## Dual specificity tyrosine-phosphorylation-regulated kinase 2 (Dyrk2) in Mus musculus

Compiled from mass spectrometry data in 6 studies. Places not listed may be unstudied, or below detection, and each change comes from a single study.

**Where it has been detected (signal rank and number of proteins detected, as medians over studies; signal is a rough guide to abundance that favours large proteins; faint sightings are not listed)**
- embryonic fibroblasts	no. 5300 of 9000 (1 study)
- hippocampal neurons	no. 5100 of 8000 (1 study)

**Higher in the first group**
- NPLC0393 vs no NPLC0393, both with CCl4 [liver of male C57BL/6 mice]: 1.7× (n=3)

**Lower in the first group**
- CCl4 vs olive oil control [liver of male C57BL/6 mice]: 1.4× (n=3)

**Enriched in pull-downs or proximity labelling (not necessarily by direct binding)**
- PSD95 intrabody-TurboID vs control TurboID, wild-type mice, 1 month [biotinylated proteins captured from hippocampal CA1 pyramidal neurons of mice]: 5.1× (n=4)
- PSD95 intrabody-TurboID vs control TurboID, wild-type mice, 6 months [biotinylated proteins captured from hippocampal CA1 pyramidal neurons of mice]: quantified only in WT 6m PSD95 (n=4)
- PSD95 intrabody-TurboID vs control TurboID, AppNL-G-F mice, 6 months [biotinylated proteins captured from hippocampal CA1 pyramidal neurons of mice]: 2.9× (n=4)
- PSD95-TurboID in stratum oriens vs control TurboID [biotinylated proteins captured from hippocampal CA1 of mice]: 3.7× (n=4); this study has 2 more such comparisons

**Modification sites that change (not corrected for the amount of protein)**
- S30 phosphorylation (Q5U4C9): high KCl (56 mM, 5 min) vs low KCl (5.6 mM, 5 min) [cultured hippocampal neurons from mouse embryos (DIV21)]: 1.4× lower (n=4)
- S48 phosphorylation (Q5U4C9): TrkC D240A;D242A knock-in vs wild type [cortex of 4-6 week-old mice]: 1.3× higher (n=4)